si:ch211-79l20.4, Vir-like m6A methyltransferase-associated, Danio rerio

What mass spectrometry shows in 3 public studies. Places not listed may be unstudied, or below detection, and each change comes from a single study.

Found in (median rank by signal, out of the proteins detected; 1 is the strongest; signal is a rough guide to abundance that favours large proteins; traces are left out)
  larval trunk — no. 1600 of 6800 (1 study)
  larva — no. 2100 of 6000 (1 study)
  embryo — no. 3800 of 7700 (1 study)